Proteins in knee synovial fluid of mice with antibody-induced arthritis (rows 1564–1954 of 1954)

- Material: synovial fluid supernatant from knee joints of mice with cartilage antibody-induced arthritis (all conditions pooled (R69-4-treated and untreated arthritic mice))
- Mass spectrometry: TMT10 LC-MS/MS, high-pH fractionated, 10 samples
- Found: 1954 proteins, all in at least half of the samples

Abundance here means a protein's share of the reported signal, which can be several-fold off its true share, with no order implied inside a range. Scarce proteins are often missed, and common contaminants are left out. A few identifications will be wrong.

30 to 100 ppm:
4931406C07Rik; Aacs; Acat2; Ada; Aldh16a1; Alyref/Alyref2; Amdhd2; Ap3d1; Apaf1; Arl8a; Atp5pd; Atp6v1g1; B4galnt1; Bax; Bcap31; Bub3; Cald1; Caprin1; Casp1; Cbfb.
Cd300lf; Cd93; Chga; Col18a1; Cops5; Crlf3; Cul1; Ddx17; Dhfr; Eif4b; Erap1; Fes; Flnb; Git2; Gk/Gk2; Gmps; Gsk3b; Hmox2; Hook3; Iars1.
Igfbp6; Ighv11-2; Ighv9-1; Ikbkb; Il1rn; Itgb1; Khdrbs1; Klc1; Kpna4; Lmna; Lpcat2; Mat2b; Mboat7; Myh1/Myh2/Myh4/…; Myl11; Myl12a; Naa15/Naa16; Naa50; Ndrg1; Notch2.
Nploc4; Nrbp1; Nt5c2; Nudt5; Parva/Parvb; Pcsk9; Pdap1; Pdcd5; Pfdn6; Pfkm; Pkn1; Pla2g4a; Plau; Plcb2; Plscr1; Ppp1r2; Psmd5; Ptgr2; Ptpn12; Ptprg.
Rbbp9; Rpl29; Rpn2; Rragc/Rragd; Sarnp; Sash3; Sbds; Sdcbp; Selenof; Serpine1; Sf1; Sf3a2; Slc25a11; Smc1a; Snrpb/Snrpn; Snx18; Sorl1; Spon1; Srp68; Srsf4.
Ssr1; Stk17b; Stx7; Svil; Tbc1d10b; Thrap3; Tiprl; Tuba1c; U2af1; Ubl5; Ufm1; Ugt1a2/Ugt1a7/Ugt1a6; Vbp1; Vps25; Vps26a.

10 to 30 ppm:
Abce1; Abi3bp; Acaa1a/Acaa1b; Acadl; Acap2; Acat1; Adrm1; Aebp1; Agfg1; Aimp2; Akr7a2.
Akt2/Akt3; Aldh1l1; Aldh6a1; Aldh7a1; Ankfy1; Anpep; Ap2s1; Ap3b1; Apip; Apmap; Arl1.
Arl3; Arpp19; Asap1; Atp11b; Atp2b1; Atp6ap1; Atp6v1d; Atxn2l; B4galt1; Babam1; Bag3.
Bles03; Bola2; Bpnt1; Casp7; Cavin3; Cbr3; Ccar1; Ccdc88b; Cd36; Cd37; Cd82.
Cdh1; Chd4; Clec12a; Clip1; Col14a1; Col4a1; Comt; Cope; Cr1l; Creld2; Crk.
Crot; Ctbp1; Ctcf; Cyb5b; Cygb; Cyth4; Czib; Dap; Def6; Dera; Dhrs7.
Diaph2; Dkc1; Dkk3; Dld; Dnah5; Dnm1l; Dpep1; Drg2; Echdc1; Ecpas; Eea1.
Eef1a2; Efl1; Eif1/Eif1b; Eif5b; Eif6; Enoph1; Enpp2; Eps15l1; Erbin; Erp44; Fubp1.
Gale; Gbp7; Gclc; Glyr1; Gm1966; Gmds; Gmfb; Gpsm3; Gstm5; Guk1; Gusb.
Hacd2; Hadha; Hadhb; Hamp; Hdlbp; Hk1; Hnrnpdl; Hyi; Ifit1bl2; Igfbp7; Ighv1-20.
Ighv1-54; Igkv4-68; Iglv3; Il18bp; Irak4; Itgb3; Itpa; Jpt1; Lamc1; Lars1; LC.
Lrrc47; Lsm8; Man2c1; Map2k4; Mapkapk3; Mark2; Mat2a; Matr3; Mcm6; Metap2; Mob4.
Mri1; Mtap; Myo18a; Myo5a/Myo5b; Nadk; Ncbp1; Ndrg2; Necap2; Nek9; Nhlrc2; Nhsl2.
Nmt1; Npc2; Oas3; Obp1a; Osbpl9; Otub1; Pafah1b2; Papss2; Pdcd6; Pdlim1; Pdlim7.
Pecam1; Pfdn1; Pfkl; Phb1; Phf5a; Pik3r1; Pin4; Pip4k2b/Pip4k2a; Pla1a; Plin2; Plod3.
Plp2; Polr2b; Ppm1g; Ppp1cb; Prpsap1; Prrc1; Psmd10; Psme3; Ptpre; Pttg1ip; Qdpr.
QNG1; Ranbp3; Rap1gds1; Rbbp4/Rbbp7; Rcn3; Rflnb; Rnf114; Rnf213; Rrm1; Samd9l; Scgb1b20.
Sec23b; Selplg; Sema4a; Septin2; Septin5; Serpina11; Sf3a3; Sgta; Sh3bp1; Sh3glb1; Slc2a1.
Slc4a1; Smap2; Smarca5; Smc2; Sms; Snx27; Snx6; Srrt; Srsf2; Stk26/Stk25/Stk24; Svep1.
Swap70; Taok3; Tmem43; Tmx4; Top2a/Top2b; Tor1aip1; Tra2b; Tradd; Trappc3; Trir; Tst.
Ttll12; Twf1; Tyrobp; Uba5; Ubxn1; Umod; Umps; Upp1; Uso1; Vps36; Zpr1.

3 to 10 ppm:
Abcb11; Abcf1; Agrn; Ano10; Arid3a/Arid3b; Asns; Coasy; Col5a2; Ctrb1; Get4; Golim4; Hsd17b12; Huwe1; Ig-like domain-containing protein (I6L9E1); Lman1; Lox; Map1s; Mki67; Mpp1; Mtmr6; Mybpc2; Myh11; Olfml3.
Pds5b; Ppp2r2a/Ppp2r2d; Ptpn11; Pts; Rbm39; Reln; Rgs10; Rps6ka5; Sec24d; Shmt1; Sin3a; Sltm; Smc3; Smpdl3a; Tnpo3; Ube2k; Vps13c; Zc3h4.

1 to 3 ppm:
Fxr1; Kif13a; Tpr.

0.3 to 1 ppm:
Dmxl2.